Title: Protein abundance in human MKL-1 Merkel cell carcinoma cells at 10 days (rows 1–206 of 3917)

MKL-1 is a human Merkel cell carcinoma line carrying integrated Merkel cell polyomavirus and expressing the viral small T and truncated large T antigens. These are the control cells of a 10-day T-antigen knockdown experiment, profiled for whole-cell protein content by label-free mass spectrometry.

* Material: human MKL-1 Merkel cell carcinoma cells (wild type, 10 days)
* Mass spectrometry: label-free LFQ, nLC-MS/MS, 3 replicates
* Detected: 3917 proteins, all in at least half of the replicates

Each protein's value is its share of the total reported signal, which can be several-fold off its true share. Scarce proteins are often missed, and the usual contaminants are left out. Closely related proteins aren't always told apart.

{"rank": 1, "symbol": "TUBA1A/TUBA3D/TUBA3C/…", "description": "Tubulin alpha-1A chain", "share (ppm)": 18000}
{"rank": 2, "symbol": "ACTG1", "description": "Actin, cytoplasmic 2", "share (ppm)": 18000}
{"rank": 3, "symbol": "H4C1", "description": "Histone H4", "share (ppm)": 15000}
{"rank": 4, "symbol": "TUBB4B/TUBB4A", "description": "Tubulin beta-4B chain", "share (ppm)": 15000}
{"rank": 5, "symbol": "H2AC14/H2AC12/H2AJ/…", "description": "Histone H2A type 1-J", "share (ppm)": 14000}
{"rank": 6, "symbol": "GAPDH", "description": "Glyceraldehyde-3-phosphate dehydrogenase", "share (ppm)": 14000}
{"rank": 7, "symbol": "H2BC13/H2BC14/H2BC15/…", "description": "Histone H2B type 1-L", "share (ppm)": 13000}
{"rank": 8, "symbol": "HSPD1", "description": "60 kDa heat shock protein, mitochondrial", "share (ppm)": 10000}
{"rank": 9, "symbol": "PPIA", "description": "Peptidyl-prolyl cis-trans isomerase A", "share (ppm)": 8400}
{"rank": 10, "symbol": "TPI1", "description": "Triosephosphate isomerase", "share (ppm)": 8300}
{"rank": 11, "symbol": "HSP90AA1", "description": "Heat shock protein HSP 90-alpha", "share (ppm)": 8200}
{"rank": 12, "symbol": "EEF1A1/EEF1A1P5", "description": "Elongation factor 1-alpha 1", "share (ppm)": 7900}
{"rank": 13, "symbol": "HSPA8", "description": "Heat shock cognate 71 kDa protein", "share (ppm)": 7600}
{"rank": 14, "symbol": "YWHAE", "description": "14-3-3 protein epsilon", "share (ppm)": 7400}
{"rank": 15, "symbol": "H3-7", "description": "Histone H3-7", "share (ppm)": 7200}
{"rank": 16, "symbol": "EEF2", "description": "Elongation factor 2", "share (ppm)": 5900}
{"rank": 17, "symbol": "MDH2", "description": "Malate dehydrogenase, mitochondrial", "share (ppm)": 5900}
{"rank": 18, "symbol": "P4HB", "description": "Protein disulfide-isomerase", "share (ppm)": 5800}
{"rank": 19, "symbol": "PKM", "description": "Pyruvate kinase PKM", "share (ppm)": 5800}
{"rank": 20, "symbol": "PRKDC", "description": "DNA-dependent protein kinase catalytic subunit", "share (ppm)": 5800}
{"rank": 21, "symbol": "TUBB", "description": "Tubulin beta chain", "share (ppm)": 5400}
{"rank": 22, "symbol": "PRDX2", "description": "Peroxiredoxin-2", "share (ppm)": 5400}
{"rank": 23, "symbol": "PGK1", "description": "Phosphoglycerate kinase 1", "share (ppm)": 5400}
{"rank": 24, "symbol": "CKB", "description": "Creatine kinase B-type", "share (ppm)": 4900}
{"rank": 25, "symbol": "DYNC1H1", "description": "Cytoplasmic dynein 1 heavy chain 1", "share (ppm)": 4700}
{"rank": 26, "symbol": "ATP5F1B", "description": "ATP synthase F(1) complex subunit beta, mitochondrial", "share (ppm)": 4700}
{"rank": 27, "symbol": "ENO1", "description": "Alpha-enolase", "share (ppm)": 4600}
{"rank": 28, "symbol": "SLC25A6", "description": "ADP/ATP translocase 3", "share (ppm)": 4300}
{"rank": 29, "symbol": "ATP5F1A", "description": "ATP synthase F(1) complex subunit alpha, mitochondrial", "share (ppm)": 4300}
{"rank": 30, "symbol": "GANAB", "description": "Neutral alpha-glucosidase AB", "share (ppm)": 4200}
{"rank": 31, "symbol": "HNRNPA2B1", "description": "Heterogeneous nuclear ribonucleoproteins A2/B1", "share (ppm)": 4200}
{"rank": 32, "symbol": "LDHB", "description": "L-lactate dehydrogenase B chain", "share (ppm)": 3900}
{"rank": 33, "symbol": "CLTC", "description": "Clathrin heavy chain 1", "share (ppm)": 3800}
{"rank": 34, "symbol": "PHGDH", "description": "D-3-phosphoglycerate dehydrogenase", "share (ppm)": 3800}
{"rank": 35, "symbol": "HNRNPK", "description": "Heterogeneous nuclear ribonucleoprotein K", "share (ppm)": 3700}
{"rank": 36, "symbol": "XRCC6", "description": "X-ray repair cross-complementing protein 6", "share (ppm)": 3700}
{"rank": 37, "symbol": "PHB2", "description": "Prohibitin-2", "share (ppm)": 3600}
{"rank": 38, "symbol": "UBA1", "description": "Ubiquitin-like modifier-activating enzyme 1", "share (ppm)": 3500}
{"rank": 39, "symbol": "CFL1", "description": "Cofilin-1", "share (ppm)": 3500}
{"rank": 40, "symbol": "NCL", "description": "Nucleolin", "share (ppm)": 3500}
{"rank": 41, "symbol": "IDH2", "description": "Isocitrate dehydrogenase [NADP], mitochondrial", "share (ppm)": 3400}
{"rank": 42, "symbol": "HSP90AB1", "description": "Heat shock protein HSP 90-beta", "share (ppm)": 3300}
{"rank": 43, "symbol": "PFN1", "description": "Profilin-1", "share (ppm)": 3300}
{"rank": 44, "symbol": "MYH9", "description": "Myosin-9", "share (ppm)": 3200}
{"rank": 45, "symbol": "UCHL1", "description": "Ubiquitin carboxyl-terminal hydrolase isozyme L1", "share (ppm)": 3200}
{"rank": 46, "symbol": "HNRNPU", "description": "Heterogeneous nuclear ribonucleoprotein U", "share (ppm)": 3200}
{"rank": 47, "symbol": "LMNB1", "description": "Lamin-B1", "share (ppm)": 3100}
{"rank": 48, "symbol": "PDIA3", "description": "Protein disulfide-isomerase A3", "share (ppm)": 3100}
{"rank": 49, "symbol": "PHB1", "description": "Prohibitin 1", "share (ppm)": 3100}
{"rank": 50, "symbol": "HSP90B1", "description": "Endoplasmin", "share (ppm)": 3000}
{"rank": 51, "symbol": "ANXA5", "description": "Annexin A5", "share (ppm)": 3000}
{"rank": 52, "symbol": "PTBP1", "description": "Polypyrimidine tract-binding protein 1", "share (ppm)": 3000}
{"rank": 53, "symbol": "DDX39B", "description": "Spliceosome RNA helicase DDX39B", "share (ppm)": 3000}
{"rank": 54, "symbol": "ALDOA", "description": "Fructose-bisphosphate aldolase A", "share (ppm)": 2900}
{"rank": 55, "symbol": "KPNB1", "description": "Importin subunit beta-1", "share (ppm)": 2700}
{"rank": 56, "symbol": "ACTN4", "description": "Alpha-actinin-4", "share (ppm)": 2700}
{"rank": 57, "symbol": "GOT2", "description": "Aspartate aminotransferase, mitochondrial", "share (ppm)": 2700}
{"rank": 58, "symbol": "CALM3/CALM2/CALM1", "description": "Calmodulin-3", "share (ppm)": 2700}
{"rank": 59, "symbol": "CSE1L", "description": "Exportin-2", "share (ppm)": 2700}
{"rank": 60, "symbol": "HMGB1", "description": "High mobility group protein B1", "share (ppm)": 2700}
{"rank": 61, "symbol": "HNRNPM", "description": "Heterogeneous nuclear ribonucleoprotein M", "share (ppm)": 2700}
{"rank": 62, "symbol": "RAN", "description": "GTP-binding nuclear protein Ran", "share (ppm)": 2600}
{"rank": 63, "symbol": "HSPA9", "description": "Stress-70 protein, mitochondrial", "share (ppm)": 2600}
{"rank": 64, "symbol": "XRCC5", "description": "X-ray repair cross-complementing protein 5", "share (ppm)": 2600}
{"rank": 65, "symbol": "ACTA1/ACTC1/ACTG2/…", "description": "Actin, alpha skeletal muscle", "share (ppm)": 2500}
{"rank": 66, "symbol": "CCT2", "description": "T-complex protein 1 subunit beta", "share (ppm)": 2500}
{"rank": 67, "symbol": "PARP1", "description": "Poly [ADP-ribose] polymerase 1", "share (ppm)": 2400}
{"rank": 68, "symbol": "NME2", "description": "Nucleoside diphosphate kinase B", "share (ppm)": 2400}
{"rank": 69, "symbol": "YWHAZ", "description": "14-3-3 protein zeta/delta", "share (ppm)": 2400}
{"rank": 70, "symbol": "HNRNPD", "description": "Heterogeneous nuclear ribonucleoprotein D0", "share (ppm)": 2400}
{"rank": 71, "symbol": "CCT3", "description": "T-complex protein 1 subunit gamma", "share (ppm)": 2300}
{"rank": 72, "symbol": "CCT8", "description": "T-complex protein 1 subunit theta", "share (ppm)": 2300}
{"rank": 73, "symbol": "CCT4", "description": "T-complex protein 1 subunit delta", "share (ppm)": 2300}
{"rank": 74, "symbol": "SPTAN1", "description": "Spectrin alpha chain, non-erythrocytic 1", "share (ppm)": 2200}
{"rank": 75, "symbol": "HMGB2", "description": "High mobility group protein B2", "share (ppm)": 2200}
{"rank": 76, "symbol": "HSPA5", "description": "Endoplasmic reticulum chaperone BiP", "share (ppm)": 2200}
{"rank": 77, "symbol": "MCM3", "description": "DNA replication licensing factor MCM3", "share (ppm)": 2200}
{"rank": 78, "symbol": "HNRNPC", "description": "Heterogeneous nuclear ribonucleoproteins C1/C2", "share (ppm)": 2200}
{"rank": 79, "symbol": "GSTP1", "description": "Glutathione S-transferase P", "share (ppm)": 2200}
{"rank": 80, "symbol": "HNRNPR", "description": "Heterogeneous nuclear ribonucleoprotein R", "share (ppm)": 2200}
{"rank": 81, "symbol": "CCT5", "description": "T-complex protein 1 subunit epsilon", "share (ppm)": 2100}
{"rank": 82, "symbol": "ENO2", "description": "Gamma-enolase", "share (ppm)": 2100}
{"rank": 83, "symbol": "DDX17", "description": "Probable ATP-dependent RNA helicase DDX17", "share (ppm)": 2100}
{"rank": 84, "symbol": "ACLY", "description": "ATP-citrate synthase", "share (ppm)": 2100}
{"rank": 85, "symbol": "LDHA", "description": "L-lactate dehydrogenase A chain", "share (ppm)": 2100}
{"rank": 86, "symbol": "TUBA1B", "description": "Tubulin alpha-1B chain", "share (ppm)": 2100}
{"rank": 87, "symbol": "SFPQ", "description": "Splicing factor, proline- and glutamine-rich", "share (ppm)": 2000}
{"rank": 88, "symbol": "CAND1", "description": "Cullin-associated NEDD8-dissociated protein 1", "share (ppm)": 2000}
{"rank": 89, "symbol": "MTHFD1", "description": "C-1-tetrahydrofolate synthase, cytoplasmic", "share (ppm)": 2000}
{"rank": 90, "symbol": "TCP1", "description": "T-complex protein 1 subunit alpha", "share (ppm)": 2000}
{"rank": 91, "symbol": "ATP1A1", "description": "Sodium/potassium-transporting ATPase subunit alpha-1", "share (ppm)": 2000}
{"rank": 92, "symbol": "PRPF8", "description": "Pre-mRNA-processing-splicing factor 8", "share (ppm)": 2000}
{"rank": 93, "symbol": "CCT6A", "description": "T-complex protein 1 subunit zeta", "share (ppm)": 2000}
{"rank": 94, "symbol": "NPM1", "description": "Nucleophosmin", "share (ppm)": 2000}
{"rank": 95, "symbol": "H1-4", "description": "Histone H1.4", "share (ppm)": 1900}
{"rank": 96, "symbol": "SNRNP200", "description": "U5 small nuclear ribonucleoprotein 200 kDa helicase", "share (ppm)": 1900}
{"rank": 97, "symbol": "HYOU1", "description": "Hypoxia up-regulated protein 1", "share (ppm)": 1900}
{"rank": 98, "symbol": "MIF", "description": "Macrophage migration inhibitory factor", "share (ppm)": 1900}
{"rank": 99, "symbol": "HSPA2", "description": "Heat shock-related 70 kDa protein 2", "share (ppm)": 1900}
{"rank": 100, "symbol": "DHX9", "description": "ATP-dependent RNA helicase A", "share (ppm)": 1900}
{"rank": 101, "symbol": "MCM7", "description": "DNA replication licensing factor MCM7", "share (ppm)": 1800}
{"rank": 102, "symbol": "HNRNPH1", "description": "Heterogeneous nuclear ribonucleoprotein H", "share (ppm)": 1800}
{"rank": 103, "symbol": "PA2G4", "description": "Proliferation-associated protein 2G4", "share (ppm)": 1800}
{"rank": 104, "symbol": "MCM4", "description": "DNA replication licensing factor MCM4", "share (ppm)": 1800}
{"rank": 105, "symbol": "RPL4", "description": "Large ribosomal subunit protein uL4", "share (ppm)": 1800}
{"rank": 106, "symbol": "NASP", "description": "Nuclear autoantigenic sperm protein", "share (ppm)": 1800}
{"rank": 107, "symbol": "TRIM28", "description": "Transcription intermediary factor 1-beta", "share (ppm)": 1800}
{"rank": 108, "symbol": "EEF1G", "description": "Elongation factor 1-gamma", "share (ppm)": 1700}
{"rank": 109, "symbol": "KRT8", "description": "Keratin, type II cytoskeletal 8", "share (ppm)": 1700}
{"rank": 110, "symbol": "GDI2", "description": "Rab GDP dissociation inhibitor beta", "share (ppm)": 1700}
{"rank": 111, "symbol": "CANX", "description": "Calnexin", "share (ppm)": 1700}
{"rank": 112, "symbol": "HNRNPA3", "description": "Heterogeneous nuclear ribonucleoprotein A3", "share (ppm)": 1700}
{"rank": 113, "symbol": "HNRNPA1/HNRNPA1L2", "description": "Heterogeneous nuclear ribonucleoprotein A1", "share (ppm)": 1700}
{"rank": 114, "symbol": "RCC2", "description": "Protein RCC2", "share (ppm)": 1700}
{"rank": 115, "symbol": "RPSA", "description": "Small ribosomal subunit protein uS2", "share (ppm)": 1700}
{"rank": 116, "symbol": "CCT7", "description": "T-complex protein 1 subunit eta", "share (ppm)": 1600}
{"rank": 117, "symbol": "CALR", "description": "Calreticulin", "share (ppm)": 1600}
{"rank": 118, "symbol": "MCM5", "description": "DNA replication licensing factor MCM5", "share (ppm)": 1600}
{"rank": 119, "symbol": "VDAC2", "description": "Non-selective voltage-gated ion channel VDAC2", "share (ppm)": 1600}
{"rank": 120, "symbol": "AHCY", "description": "Adenosylhomocysteinase", "share (ppm)": 1600}
{"rank": 121, "symbol": "VCP", "description": "Transitional endoplasmic reticulum ATPase", "share (ppm)": 1600}
{"rank": 122, "symbol": "RPN1", "description": "Dolichyl-diphosphooligosaccharide--protein glycosyltransferase subunit 1", "share (ppm)": 1600}
{"rank": 123, "symbol": "SET/SETSIP", "description": "Protein SET", "share (ppm)": 1600}
{"rank": 124, "symbol": "ILF3", "description": "Interleukin enhancer-binding factor 3", "share (ppm)": 1600}
{"rank": 125, "symbol": "SLC3A2", "description": "Amino acid transporter heavy chain SLC3A2", "share (ppm)": 1500}
{"rank": 126, "symbol": "NPEPPS", "description": "Puromycin-sensitive aminopeptidase", "share (ppm)": 1500}
{"rank": 127, "symbol": "LRPPRC", "description": "Leucine-rich PPR motif-containing protein, mitochondrial", "share (ppm)": 1500}
{"rank": 128, "symbol": "FASN", "description": "Fatty acid synthase", "share (ppm)": 1500}
{"rank": 129, "symbol": "EPRS1", "description": "Bifunctional glutamate/proline--tRNA ligase", "share (ppm)": 1500}
{"rank": 130, "symbol": "EIF4A1", "description": "Eukaryotic initiation factor 4A-I", "share (ppm)": 1500}
{"rank": 131, "symbol": "TXN", "description": "Thioredoxin", "share (ppm)": 1500}
{"rank": 132, "symbol": "PRKCSH", "description": "Glucosidase 2 subunit beta", "share (ppm)": 1500}
{"rank": 133, "symbol": "RPS3", "description": "Small ribosomal subunit protein uS3", "share (ppm)": 1500}
{"rank": 134, "symbol": "FLNB", "description": "Filamin-B", "share (ppm)": 1500}
{"rank": 135, "symbol": "TAGLN2", "description": "Transgelin-2", "share (ppm)": 1500}
{"rank": 136, "symbol": "MCM6", "description": "DNA replication licensing factor MCM6", "share (ppm)": 1500}
{"rank": 137, "symbol": "TKT", "description": "Transketolase", "share (ppm)": 1400}
{"rank": 138, "symbol": "RPS27A/UBA52/UBB/…", "description": "Ubiquitin-ribosomal protein eS31 fusion protein", "share (ppm)": 1400}
{"rank": 139, "symbol": "MCM2", "description": "DNA replication licensing factor MCM2", "share (ppm)": 1400}
{"rank": 140, "symbol": "RPS3A", "description": "Small ribosomal subunit protein eS1", "share (ppm)": 1400}
{"rank": 141, "symbol": "APEX1", "description": "DNA repair nuclease/redox regulator APEX1", "share (ppm)": 1400}
{"rank": 142, "symbol": "VDAC1", "description": "Non-selective voltage-gated ion channel VDAC1", "share (ppm)": 1400}
{"rank": 143, "symbol": "PPIB", "description": "Peptidyl-prolyl cis-trans isomerase B", "share (ppm)": 1400}
{"rank": 144, "symbol": "IARS1", "description": "Isoleucine--tRNA ligase, cytoplasmic", "share (ppm)": 1300}
{"rank": 145, "symbol": "HNRNPL", "description": "Heterogeneous nuclear ribonucleoprotein L", "share (ppm)": 1300}
{"rank": 146, "symbol": "MDH1", "description": "Malate dehydrogenase, cytoplasmic", "share (ppm)": 1300}
{"rank": 147, "symbol": "ANP32A", "description": "Acidic leucine-rich nuclear phosphoprotein 32 family member A", "share (ppm)": 1300}
{"rank": 148, "symbol": "CS", "description": "Citrate synthase, mitochondrial", "share (ppm)": 1300}
{"rank": 149, "symbol": "EFTUD2", "description": "116 kDa U5 small nuclear ribonucleoprotein component", "share (ppm)": 1300}
{"rank": 150, "symbol": "AARS1", "description": "Alanine--tRNA ligase, cytoplasmic", "share (ppm)": 1300}
{"rank": 151, "symbol": "XPO1", "description": "Exportin-1", "share (ppm)": 1300}
{"rank": 152, "symbol": "CCER2", "description": "Coiled-coil domain-containing glutamate-rich protein 2", "share (ppm)": 1300}
{"rank": 153, "symbol": "MYH10", "description": "Myosin-10", "share (ppm)": 1300}
{"rank": 154, "symbol": "GPD2", "description": "Glycerol-3-phosphate dehydrogenase, mitochondrial", "share (ppm)": 1200}
{"rank": 155, "symbol": "MATR3", "description": "Matrin-3", "share (ppm)": 1200}
{"rank": 156, "symbol": "RACK1", "description": "Small ribosomal subunit protein RACK1", "share (ppm)": 1200}
{"rank": 157, "symbol": "STMN1", "description": "Stathmin", "share (ppm)": 1200}
{"rank": 158, "symbol": "ERP29", "description": "Endoplasmic reticulum resident protein 29", "share (ppm)": 1200}
{"rank": 159, "symbol": "CRABP1", "description": "Cellular retinoic acid-binding protein 1", "share (ppm)": 1200}
{"rank": 160, "symbol": "LARS1", "description": "Leucine--tRNA ligase, cytoplasmic", "share (ppm)": 1200}
{"rank": 161, "symbol": "RPS8", "description": "Small ribosomal subunit protein eS8", "share (ppm)": 1200}
{"rank": 162, "symbol": "HSPA1B/HSPA1A", "description": "Heat shock 70 kDa protein 1B", "share (ppm)": 1200}
{"rank": 163, "symbol": "RPS9", "description": "Small ribosomal subunit protein uS4", "share (ppm)": 1200}
{"rank": 164, "symbol": "RPL6", "description": "Large ribosomal subunit protein eL6", "share (ppm)": 1200}
{"rank": 165, "symbol": "PRDX1", "description": "Peroxiredoxin-1", "share (ppm)": 1200}
{"rank": 166, "symbol": "PABPC1", "description": "Polyadenylate-binding protein 1", "share (ppm)": 1200}
{"rank": 167, "symbol": "HNRNPDL", "description": "Heterogeneous nuclear ribonucleoprotein D-like", "share (ppm)": 1200}
{"rank": 168, "symbol": "PPP2R1A", "description": "Serine/threonine-protein phosphatase 2A 65 kDa regulatory subunit A alpha isoform", "share (ppm)": 1200}
{"rank": 169, "symbol": "ANXA6", "description": "Annexin A6", "share (ppm)": 1200}
{"rank": 170, "symbol": "SPTBN1", "description": "Spectrin beta chain, non-erythrocytic 1", "share (ppm)": 1200}
{"rank": 171, "symbol": "YARS1", "description": "Tyrosine--tRNA ligase, cytoplasmic", "share (ppm)": 1200}
{"rank": 172, "symbol": "PCBP1", "description": "Poly(rC)-binding protein 1", "share (ppm)": 1100}
{"rank": 173, "symbol": "RPL7", "description": "Large ribosomal subunit protein uL30", "share (ppm)": 1100}
{"rank": 174, "symbol": "LRRC59", "description": "Leucine-rich repeat-containing protein 59", "share (ppm)": 1100}
{"rank": 175, "symbol": "EIF5A/EIF5AL1", "description": "Eukaryotic translation initiation factor 5A-1", "share (ppm)": 1100}
{"rank": 176, "symbol": "FSCN1", "description": "Fascin", "share (ppm)": 1100}
{"rank": 177, "symbol": "HSPE1", "description": "10 kDa heat shock protein, mitochondrial", "share (ppm)": 1100}
{"rank": 178, "symbol": "PAICS", "description": "Bifunctional phosphoribosylaminoimidazole carboxylase/phosphoribosylaminoimidazole succinocarboxamide synthetase", "share (ppm)": 1100}
{"rank": 179, "symbol": "PEBP1", "description": "Phosphatidylethanolamine-binding protein 1", "share (ppm)": 1100}
{"rank": 180, "symbol": "GTF2I", "description": "General transcription factor II-I", "share (ppm)": 1100}
{"rank": 181, "symbol": "TXNDC5", "description": "Thioredoxin domain-containing protein 5", "share (ppm)": 1100}
{"rank": 182, "symbol": "ACO2", "description": "Aconitate hydratase, mitochondrial", "share (ppm)": 1100}
{"rank": 183, "symbol": "ATIC", "description": "Bifunctional purine biosynthesis protein ATIC", "share (ppm)": 1100}
{"rank": 184, "symbol": "RPS13", "description": "Small ribosomal subunit protein uS15", "share (ppm)": 1100}
{"rank": 185, "symbol": "ILF2", "description": "Interleukin enhancer-binding factor 2", "share (ppm)": 1100}
{"rank": 186, "symbol": "STIP1", "description": "Stress-induced-phosphoprotein 1", "share (ppm)": 1100}
{"rank": 187, "symbol": "HNRNPA0", "description": "Heterogeneous nuclear ribonucleoprotein A0", "share (ppm)": 1100}
{"rank": 188, "symbol": "EZR", "description": "Ezrin", "share (ppm)": 1100}
{"rank": 189, "symbol": "LMNA", "description": "Prelamin-A/C", "share (ppm)": 1100}
{"rank": 190, "symbol": "RPLP0/RPLP0P6", "description": "Large ribosomal subunit protein uL10", "share (ppm)": 1000}
{"rank": 191, "symbol": "RPS4X", "description": "Small ribosomal subunit protein eS4, X isoform", "share (ppm)": 1000}
{"rank": 192, "symbol": "RPS12", "description": "Small ribosomal subunit protein eS12", "share (ppm)": 1000}
{"rank": 193, "symbol": "RPL7A", "description": "Large ribosomal subunit protein eL8", "share (ppm)": 1000}
{"rank": 194, "symbol": "PCNA", "description": "Proliferating cell nuclear antigen", "share (ppm)": 1000}
{"rank": 195, "symbol": "SHMT2", "description": "Serine hydroxymethyltransferase, mitochondrial", "share (ppm)": 1000}
{"rank": 196, "symbol": "SF3B1", "description": "Splicing factor 3B subunit 1", "share (ppm)": 1000}
{"rank": 197, "symbol": "PGAM1", "description": "Phosphoglycerate mutase 1", "share (ppm)": 1000}
{"rank": 198, "symbol": "GPI", "description": "Glucose-6-phosphate isomerase", "share (ppm)": 1000}
{"rank": 199, "symbol": "GARS1", "description": "Glycine--tRNA ligase", "share (ppm)": 990}
{"rank": 200, "symbol": "HADH", "description": "Hydroxyacyl-coenzyme A dehydrogenase, mitochondrial", "share (ppm)": 990}
{"rank": 201, "symbol": "DDB1", "description": "DNA damage-binding protein 1", "share (ppm)": 970}
{"rank": 202, "symbol": "RPLP1", "description": "Large ribosomal subunit protein P1", "share (ppm)": 970}
{"rank": 203, "symbol": "RPL3", "description": "Large ribosomal subunit protein uL3", "share (ppm)": 970}
{"rank": 204, "symbol": "EIF4A3", "description": "Eukaryotic initiation factor 4A-III", "share (ppm)": 970}
{"rank": 205, "symbol": "MAP1B", "description": "Microtubule-associated protein 1B", "share (ppm)": 960}
{"rank": 206, "symbol": "IQGAP1", "description": "Ras GTPase-activating-like protein IQGAP1", "share (ppm)": 960}

The most abundant proteins are tubulins, actin, histones, glycolytic enzymes and chaperones. Serine-synthesis enzyme PHGDH, creatine kinase B and UCHL1 also rank high, alongside the DNA repair proteins PRKDC and XRCC6.